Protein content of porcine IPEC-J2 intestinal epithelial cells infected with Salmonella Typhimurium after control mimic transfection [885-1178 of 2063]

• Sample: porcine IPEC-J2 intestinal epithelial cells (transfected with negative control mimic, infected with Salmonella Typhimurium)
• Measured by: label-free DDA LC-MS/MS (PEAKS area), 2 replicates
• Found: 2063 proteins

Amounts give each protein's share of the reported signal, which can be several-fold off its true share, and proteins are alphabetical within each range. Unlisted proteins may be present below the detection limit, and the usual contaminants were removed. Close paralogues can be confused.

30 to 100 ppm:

| gene name | accession | description |
| --- | --- | --- |
| A0A5G2QPX6 | A0A5G2QPX6 | PDZ domain-containing protein |
| A0A5G2RE84 | A0A5G2RE84 | PDZ domain-containing protein |
| ABCC3 | A0A5G2R4Q5 | ABC-type glutathione-S-conjugate transporter |
| ABCD3 | A0A5G2R2V9 | ATP binding cassette subfamily D member 3 |
| ABCF1 | K7GL02 | ATP-binding cassette sub-family F member 1 |
| ACADM | P41367 | Medium-chain specific acyl-CoA dehydrogenase, mitochondrial |
| ACADSB | A0A287B1V1 | Acyl-CoA dehydrogenase short/branched chain |
| ACO2 | F1SRC5 | Aconitate hydratase mitochondrial |
| ADRM1 | A0A481CK36 | Proteasomal ubiquitin receptor ADRM1 isoform 1 |
| AHSA1 | F1SE06 | Activator of HSP90 ATPase activity 1 |
| ALDH16A1 | A0A287AEA5 | Aldehyde dehydrogenase 16 family member A1 |
| ALDH2 | Q2XQV4 | Aldehyde dehydrogenase, mitochondrial |
| ALDH3A2 | A0A287BBJ7 | Aldehyde dehydrogenase 3 family member A2 |
| AMDHD2 | A0A5G2QBQ8 | N-acetylglucosamine-6-phosphate deacetylase |
| ANO6 | F1SGY1 | Anoctamin |
| ANP32E | A0A286ZL69 | Uncharacterized protein |
| AP1G1 | A0A5G2R4F8 | AP-1 complex subunit gamma |
| AP2A2 | F1RZ02 | AP-2 complex subunit alpha |
| AP2B1 | A0A480V1M7 | AP complex subunit beta |
| AP3D1 | A0A5G2R519 | AP-3 complex subunit delta |
| APRT | F1S6K5 | Adenine phosphoribosyltransferase |
| ARG2 | F1SA26 | Arginase |
| ARHGAP1 | A0A287AZG0 | Rho GTPase activating protein 1 |
| ARHGEF2 | A0A287A2N8 | Guanine nucleotide exchange factor H1 |
| ARPC1B | B5APU6 | Actin-related protein 2/3 complex subunit |
| ARPC5 | B5APV0 | Actin-related protein 2/3 complex subunit 5 |
| ARPC5L | A0A5K1VDW0 | Actin-related protein 2/3 complex subunit 5 |
| ATAD3A | F1RJE4 | AAA domain-containing protein |
| ATP12A | I3LN55 | Sodium/potassium-transporting ATPase subunit alpha |
| ATP2B4 | A0A287AKM2 | Calcium-transporting ATPase |
| ATP6V0D1 | A0A5G2QDQ1 | V-type proton ATPase subunit |
| ATP6V1A | A0A287B673 | H(+)-transporting two-sector ATPase |
| ATP6V1H | F1RSG6 | V-type proton ATPase subunit H |
| ATXN2 | A0A286ZI01 | Ataxin 2 |
| ATXN2L | A0A287AV57 | Ataxin 2 like |
| BASP1 | A0A287ALA0 | Uncharacterized protein |
| BCL2L1 | A0A5K1VBL9 | Apoptosis regulator Bcl-X |
| BCLAF1 | A0A287BE21 | BCL2 associated transcription factor 1 |
| BID | Q4JHS0 | BH3-interacting domain death agonist |
| BSG | A0A5G2QW86 | Basigin |
| BZW2 | I3LNP9 | Basic leucine zipper and W2 domain-containing protein 2 |
| CABP1 | A0A5G2R9R8 | Malectin domain-containing protein |
| CAPN1 | A0A5S6H4P7 | Calcium-activated neutral proteinase 1 |
| CAPZA2 | Q29221 | F-actin-capping protein subunit alpha-2 |
| CARMIL1 | A0A287BNK8 | Capping protein regulator and myosin 1 linker 1 |
| CASP8 | Q56VC3 | Caspase-8 |
| CDC5L | F1RQS5 | Cell division cycle 5 like |
| CGN | F1ST04 | Cingulin |
| CHD4 | A0A287AAA4 | DNA helicase |
| CISD1 | A0A5G2QPG5 | ZnF_CDGSH domain-containing protein |
| CLPP | A0A286ZRL1 | ATP-dependent Clp protease proteolytic subunit |
| CLTB | A0A287BG47 | Clathrin light chain |
| CNPY2 | F1SLY7 | Saposin B-type domain-containing protein |
| COPS3 | A0A5G2QP70 | COP9 signalosome complex subunit 3 |
| COPS4 | A7Y521 | COP9 signalosome complex subunit 4 |
| CPNE1 | I3LUZ1 | Uncharacterized protein |
| CSTF3 | A0A287BQU0 | Cleavage stimulation factor subunit 3 |
| CTSA | F1SC70 | Carboxypeptidase |
| CTSB | A0A287BF94 | Cathepsin B |
| CTTN | A0A287BKR0 | Cortactin |
| DCTN1 | F1SNT8 | Dynactin subunit 1 |
| DDAH2 | A0A287A5S7 | Dimethylargininase |
| DDX18 | I3L7B7 | RNA helicase |
| DDX39A | A0A287BN69 | RNA helicase |
| DDX39B | Q29024 | Spliceosome RNA helicase DDX39B |
| DDX42 | A0A287ASN9 | RNA helicase |
| DEK | F1RUH5 | Protein DEK |
| DERA | F1SQY2 | 2-deoxy-D-ribose 5-phosphate aldolase |
| DGKA | P20192 | Diacylglycerol kinase alpha |
| DHDH | A0A286ZTT0 | Trans-1 2-dihydrobenzene-1 2-diol dehydrogenase |
| DKC1 | F1RZ24 | Dyskerin pseudouridine synthase 1 |
| DPYSL2 | F1RJT3 | Dihydropyrimidinase-related protein 2 |
| DYNLL1 | D9U8D1 | Dynein light chain |
| EBNA1BP2 | A0A480XE79 | EBNA1 binding protein 2 |
| ECPAS | A0A287ARA7 | Ecm29 proteasome adaptor and scaffold |
| EFL1 | A0A287BT76 | Elongation factor like GTPase 1 |
| EHD2 | I3LD72 | EH domain containing 2 |
| ELAC2 | I3L9W8 | ElaC homolog protein 2 |
| EML4 | F1S4U9 | EMAP like 4 |
| ENDOD1 | F1STI9 | Endonuclease domain containing 1 |
| EPS8 | I3LP99 | Epidermal growth factor receptor pathway substrate 8 |
| ERAP1 | K7GLU6 | Aminopeptidase |
| ERO1A | B6CVD7 | ERO1-like protein alpha |
| ESYT2 | A0A287BNC1 | Extended synaptotagmin 2 |
| ETFDH | A0A287A4K6 | Electron transfer flavoprotein-ubiquinone oxidoreductase |
| FAM114A2 | I3L703 | Family with sequence similarity 114 member A2 |
| FKBP1A | Q2VTP6 | Peptidylprolyl isomerase |
| FLNA | A0A287AW81 | Filamin A |
| FLRT3 | F1SBJ0 | Fibronectin leucine rich transmembrane protein 3 |
| GET3 | A0A287AIE6 |  |
| GMPPB | P0C5I2 | Mannose-1-phosphate guanylyltransferase catalytic subunit beta |
| GNAI1 | F1SB90 | G protein subunit alpha i1 |
| GNPDA1 | A0A287AHC2 | Glucosamine-6-phosphate isomerase |
| GNS | A0A287AGH4 | N-acetylglucosamine-6-sulfatase |
| GPD1L | A0A5G2QYS6 | Glycerol-3-phosphate dehydrogenase |
| GPS1 | A0A287A6E6 | G protein pathway suppressor 1 |
| GTF2I | A0A5K1VLI8 | General transcription factor IIi |
| HDAC1 | F1SV88 | Histone deacetylase 1 |
| HEBP1 | Q5ISC6 | Heme-binding protein 1 |
| HEXA | A0A287A7V3 | Beta-hexosaminidase |
| HIBADH | A0A5G2QR28 | 3-hydroxyisobutyrate dehydrogenase mitochondrial |
| HIP1 | F1RKC0 | Huntingtin interacting protein 1 |
| HMOX2 | A0A5G2RB64 | Heme oxygenase |
| HOOK3 | A0A5G2R6J5 | Hook microtubule tethering protein 3 |
| HP1BP3 | A0A287BD17 | Heterochromatin protein 1-binding protein 3 |
| HUWE1 | F1RUH0 | HECT-type E3 ubiquitin transferase |
| ICAM1 | A0A5G2Q6W7 | Intercellular adhesion molecule 1 |
| IDE | A0A5G2R3M8 | Insulin degrading enzyme |
| IDH3G | F1S297 | Isocitrate dehydrogenase |
| IGF2R | A0A5G2R1Q1 | Insulin like growth factor 2 receptor |
| IPO4 | A0A5G2R775 | Importin 4 |
| ITGA3 | F1RT62 | Integrin subunit alpha 3 |
| ITPRID2 | A0A287BG65 | ITPR interacting domain containing 2 |
| KLC2 | A0A286ZJ53 | Kinesin light chain 2 |
| LAD1 | A0A287BSQ4 | Ladinin 1 |
| LAMB1 | F1SAE9 | Laminin subunit beta 1 |
| LAMC2 | F1S662 | Laminin subunit gamma 2 |
| LAMTOR1 | A0A5G2RET7 | Late endosomal/lysosomal adaptor and MAPK and MTOR activator 1 |
| LAP3 | P28839 | Cytosol aminopeptidase |
| LIMA1 | A0A287A2U9 | LIM domain and actin-binding protein 1 |
| LMNB2 | I3LC25 | Lamin B2 |
| LOC100513346 | F1RK53 | Coronin |
| LOC100513601 | A0A287AFM5 | Ig-like domain-containing protein |
| LOC100522130 | A0A5G2R332 | FAA_hydrolase domain-containing protein |
| LOC100622780 | A0A5G2R1G6 | Thymopoietin |
| LOC110258364 | A0A5G2QZZ3 | LIM zinc-binding domain-containing protein |
| LUZP1 | I3LNF8 | Leucine zipper protein 1 |
| LY6G6C | A0A287ADZ3 | Lymphocyte antigen 6 complex locus protein G6c |
| MAP2K3 | A0A286ZQ13 | Mitogen-activated protein kinase kinase 3 |
| MAT2B | A0A5G2QN98 | Methionine adenosyltransferase 2 subunit beta |
| ME1 | A0A5G2RAJ8 | Malic enzyme |
| MESD | F1RIE0 | LDLR chaperone MESD |
| MRPL15 | A0A5G2RG26 | 39S ribosomal protein L15 mitochondrial |
| MTHFD1L | A0A287ATN5 | Formyltetrahydrofolate synthetase |
| MTHFD2 | F1SLH0 | Methenyltetrahydrofolate cyclohydrolase |
| MYBBP1A | A0A287BBE4 | MYB binding protein 1a |
| MYH11 | A0A287BB68 | Myosin-11 |
| MYL12A | F2Z5V6 | Myosin regulatory light chain 12A isoform 2 |
| NAXD | A0A480VIL3 | ATP-dependent (S)-NAD(P)H-hydrate dehydratase |
| NCBP1 | A0A5G2QS54 | Nuclear cap binding protein subunit 1 |
| NCLN | F1S8E9 | Nicalin |
| NCSTN | F1RJY0 | Nicastrin |
| NDUFA10 | F1SIS9 | NADH dehydrogenase [ubiquinone] 1 alpha subcomplex subunit 10 mitochondrial |
| NDUFA8 | F1SLR1 | Complex I-19kD |
| NDUFB4 | A0A287BPW8 | Complex I-B15 |
| NDUFB8 | F1RWL7 | NADH dehydrogenase [ubiquinone] 1 beta subcomplex subunit 8 mitochondrial |
| NDUFS8 | A0A287BDC0 | Complex I-23kD |
| NDUFV1 | F1RVN1 | NADH dehydrogenase [ubiquinone] flavoprotein 1 mitochondrial |
| NDUFV3 | A0A287AWH6 | Complex I-9kD |
| NIPSNAP2 | A0A287ABB8 | Uncharacterized protein |
| NLN | F1SRN6 | Neurolysin mitochondrial |
| NPTN | F1SIC5 | Neuroplastin |
| NSDHL | F1S2D0 | Sterol-4-alpha-carboxylate 3-dehydrogenase decarboxylating isoform X1 |
| NUDT21 | A0A286ZWI2 | Cleavage and polyadenylation specificity factor subunit 5 |
| NUDT5 | A0A480XE17 | ADP-sugar pyrophosphatase isoform 1 |
| NUP93 | A0A287ACN4 | Nuclear pore complex protein Nup93 |
| OGA | A0A287ATD4 | O-GlcNAcase |
| OPA1 | A0A5G2QZE5 | Dynamin-like 120 kDa protein form S1 |
| P4HA2 | A0A287B6Q3 | Procollagen-proline 4-dioxygenase |
| PAFAH1B1 | A0A480UJL5 | Platelet-activating factor acetylhydrolase IB subunit alpha |
| PARD6B | A5GHK8 | Par-6 family cell polarity regulator beta |
| PCYOX1 | I3L9F5 | Prenylcysteine oxidase 1 |
| PDE12 | F1SGK9 | 2' 5'-phosphodiesterase 12 isoform 1 |
| PDLIM2 | F1RMA7 | PDZ and LIM domain 2 |
| PEG10 | A0A287AGL8 | Uncharacterized protein |
| PFDN2 | F1S192 | Prefoldin subunit 2 |
| PFKP | F1RX49 | ATP-dependent 6-phosphofructokinase |
| PGLS | A0A287APK0 | 6-phosphogluconolactonase |
| PGP | A0A287BDT8 | Phosphoglycolate phosphatase |
| PIN1 | I3LLH5 | Peptidyl-prolyl cis-trans isomerase |
| PKLR | A0A286ZYV7 | Pyruvate kinase |
| PLCD1 | I3L7K2 | Phosphoinositide phospholipase C |
| PLK4 | F1RRA7 | Uncharacterized protein |
| PNPT1 | A0A5G2QTX8 | Polynucleotide phosphorylase 1 |
| PPIH | A0A5K1VU77 | Peptidyl-prolyl cis-trans isomerase |
| PPP1R12A | A0A5G2QU87 | Protein phosphatase 1 regulatory subunit |
| PPP1R14B | Q8MIK9 | Protein phosphatase 1 regulatory subunit 14B |
| PPP2R2A | F2Z509 | Serine/threonine-protein phosphatase 2A 55 kDa regulatory subunit B |
| PREP | F1RYQ0 | Prolyl endopeptidase |
| PRKCI | A0A287B5V4 | Protein kinase C iota type |
| PRMT1 | A0A286ZP03 | Protein arginine methyltransferase 1 |
| PRPF40A | A0A286ZRZ0 | Pre-mRNA processing factor 40 homolog A |
| PRPS1 | A0A5G2QV35 | Pribosyltran_N domain-containing protein |
| PRRC2C | A0A287AZP9 | Proline rich coiled-coil 2C |
| PSMB7 | A1XQU1 | Proteasome subunit beta type-7 |
| PSMD12 | A0A480SMR6 | 26S proteasome non-ATPase regulatory subunit 12 |
| PSMD4 | A0A288CG47 | 26S proteasome non-ATPase regulatory subunit 4 |
| PSMD8 | A0A287B5Q7 | 26S proteasome non-ATPase regulatory subunit 8 |
| PSMD9 | A0A286ZLP7 | 26S proteasome non-ATPase regulatory subunit 9 |
| PSMG2 | A0A286ZXX4 | Proteasome assembly chaperone 2 |
| PSPH | F1RIU1 | O-phosphoserine phosphohydrolase |
| PTCD3 | F1SVC4 | Pentatricopeptide repeat domain 3 |
| PTGES3 | A0A5G2QBU2 | Prostaglandin E synthase 3 |
| PTPRK | A0A287B937 | Protein-tyrosine-phosphatase |
| PURA | A0A5G2RGK0 | Purine rich element binding protein A |
| PUS7 | F1SB38 | TRUD domain-containing protein |
| PYCR2 | F1S8R2 | Pyrroline-5-carboxylate reductase |
| PYGB | A0A287AL55 | Alpha-1 4 glucan phosphorylase |
| QSOX1 | F1S682 | Sulfhydryl oxidase |
| RAB10 | F2Z5F2 | RAB10 member RAS oncogene family |
| RAB1B | Q06AU7 | Ras-related protein Rab-1B |
| RAB2A | F1RT87 | RAB2A member RAS oncogene family |
| RAB5A | Q06AU6 | Ras-related protein Rab-5A |
| RANGAP1 | A0A5G2R6N4 | RanGAP1_C domain-containing protein |
| RAP2A | Q06AU2 | Ras-related protein Rap-2a |
| RBM25 | A0A287BQP1 | Uncharacterized protein |
| RBM47 | A0A287AY12 | RNA-binding motif protein 47 |
| RCC1 | I3LT85 | Regulator of chromosome condensation 1 |
| RELA | A0A286ZJ10 | RELA proto-oncogene NF-kB subunit |
| RER1 | A0A287ASF7 | Protein RER1 |
| RHPN2 | I3LRU1 | Rhophilin Rho GTPase binding protein 2 |
| RNF114 | Q6J1I8 | E3 ubiquitin-protein ligase RNF114 |
| RPA1 | F1RHH4 | Replication protein A subunit |
| RPE | A0A286ZQY9 | Ribulose-phosphate 3-epimerase |
| RPS29 | F2Z5R7 | 40S ribosomal protein S29 |
| RTCA | F1S564 | RNA 3'-terminal phosphate cyclase |
| RTRAF | F1SFF4 | RNA transcription translation and transport factor protein |
| SAE1 | F1RM03 | SUMO1 activating enzyme subunit 1 |
| SAFB | F1S7J6 | Scaffold attachment factor B |
| SAR1A | Q52NJ3 | Small COPII coat GTPase SAR1A |
| SART3 | F1RGA7 | Spliceosome associated factor 3 U4/U6 recycling protein |
| SBDS | F1RJJ3 | Ribosome maturation protein SBDS |
| SCO1 | A0A287ACH8 | Synthesis of cytochrome C oxidase 1 |
| SCYL1 | A0A286ZZ23 | Protein kinase domain-containing protein |
| SDC4 | A0A5G2QGF4 | Syndecan |
| SDHB | A0A5G2R1P2 | Succinate dehydrogenase [ubiquinone] iron-sulfur subunit mitochondrial |
| SEC24D | F1S155 | SEC24 homolog D COPII coat complex component |
| SEC61A1 | I3LD13 | SEC61 translocon subunit alpha 1 |
| SEC63 | A0A286ZNJ7 | J domain-containing protein |
| SERPINB1 | F2Z5B1 | Leukocyte elastase inhibitor |
| SERPINB8 | F1SMX7 | Serpin B8 isoform a |
| SF3A3 | F1SV40 | Splicing factor 3A subunit 3 isoform 1 |
| SGPL1 | A0A287ARS0 | Sphingosine-1-phosphate lyase 1 |
| SGTA | F1S8G6 | Small glutamine rich tetratricopeptide repeat containing alpha |
| SH3BGRL3 | A0A5G2QTG5 | SH3 domain binding glutamate rich protein like 3 |
| SLC25A1 | A0A5G2QHR5 | Solute carrier family 25 member 1 |
| SMC2 | F1SRP0 | Structural maintenance of chromosomes protein |
| SMC3 | F2Z5G2 | Structural maintenance of chromosomes protein |
| SNRPA1 | A0A5G2R0B7 | LRRcap domain-containing protein |
| SNRPD1 | F2Z5G9 | Small nuclear ribonucleoprotein Sm D1 |
| SNU13 | F2Z5V3 | Ribonucloprotein |
| SNX1 | A0A5G2QRM2 | Sorting nexin-1 |
| SNX12 | F2Z596 | Sorting nexin 12 |
| SNX5 | A0A5G2QT60 | PX domain-containing protein |
| SPAG9 | A0A287AW88 | Sperm associated antigen 9 |
| SPATS2L | A0A287A841 | Spermatogenesis associated serine rich 2 like |
| SPTLC1 | F1RN05 | Serine palmitoyltransferase 1 isoform a |
| SPTLC2 | F1SE08 | Serine palmitoyltransferase long chain base subunit 2 |
| SRP68 | F1RW08 | Signal recognition particle 68 |
| SRRM2 | I3LCW3 | Serine/arginine repetitive matrix 2 |
| SRSF10 | A0A287AX80 | Serine and arginine rich splicing factor 10 |
| SRSF5 | A0A286ZX74 | Serine and arginine rich splicing factor 5 |
| SSR3 | I3LGD6 | Signal sequence receptor subunit gamma |
| STAT1 | A0A5K1U1J3 | Signal transducer and activator of transcription |
| STAU1 | A0A286ZQP6 | Staufen double-stranded RNA binding protein 1 |
| STK24 | A0A287B723 | Serine/threonine kinase 24 |
| STMN1 | Q6DUB7 | Stathmin |
| STT3B | A0A287B1D4 | Dolichyl-diphosphooligosaccharide--protein glycotransferase |
| STXBP2 | A0A287BB33 | Syntaxin-binding protein 2 |
| SUGT1 | A0A286ZQC1 | SGT1 homolog MIS12 kinetochore complex assembly cochaperone |
| SUMO2 | A0A5G2QJK4 | Small ubiquitin-related modifier |
| SURF4 | A0A286ZQW5 | Surfeit locus protein 4 |
| SYPL1 | A0A286ZMT0 | MARVEL domain-containing protein |
| TBCA | F1S2G3 | Tubulin-specific chaperone A |
| TFAM | Q5D144 | Transcription factor A, mitochondrial |
| TFG | A0A5G2QBI5 | Trafficking from ER to golgi regulator |
| TIAL1 | F2Z5F9 | Uncharacterized protein |
| TIMP3 | A0A286ZZX3 | Metalloproteinase inhibitor 3 |
| TM9SF4 | A0A287BSC9 | Transmembrane 9 superfamily member |
| TMCO1 | C5HGF3 | Calcium load-activated calcium channel |
| TMED4 | F1SSH7 | Transmembrane p24 trafficking protein 4 |
| TMED5 | A0A287A5G3 | Transmembrane emp24 domain-containing protein 5 |
| TMEM43 | A0A5G2QRI0 | Transmembrane protein 43 |
| TMX1 | A0A5G2QYQ1 | Thioredoxin-related transmembrane protein 1 |
| TOR1AIP1 | A0A287B642 | Torsin 1A interacting protein 1 |
| TPR | F1S300 | Nucleoprotein TPR |
| TRA2B | A0A5G2QFH4 | Transformer 2 beta homolog |
| TRMT61A | A0A287BGP5 | tRNA (adenine(58)-N(1))-methyltransferase catalytic subunit TRMT61A |
| TXNDC17 | A0A286ZZM7 | Thioredoxin domain-containing protein 17 |
| TXNRD1 | A0A5G2QJ21 | Thioredoxin-disulfide reductase |
| UBE2M | A0A287BNE4 | Ubiquitin conjugating enzyme E2 M |
| UBQLN1 | A0A287A8H1 | Ubiquilin 1 |
| UBXN4 | F1S0D8 | UBX domain protein 4 |
| UGDH | I3LIM2 | UDP-glucose 6-dehydrogenase |
| UGP2 | P79303 | UTP--glucose-1-phosphate uridylyltransferase |
| UNC45A | A0A5G2QDF5 | Unc-45 myosin chaperone A |
| UPP1 | A0A480S6M1 | Uridine phosphorylase |
| USP7 | F1RKZ6 | Ubiquitin carboxyl-terminal hydrolase 7 |
| VDAC3 | A0A5G2QH97 | Voltage-dependent anion-selective channel protein 3 |
| VPS26A | F1SUG3 | VPS26 retromer complex component A |
| VPS35 | A0A5G2QTZ1 | Vacuolar protein sorting-associated protein 35 |
| VPS4B | F1SMW4 | Vesicle-fusing ATPase |
| VTA1 | F1S6Z8 | Vesicle trafficking 1 |
| ZNF326 | A0A287BHC7 | Uncharacterized protein |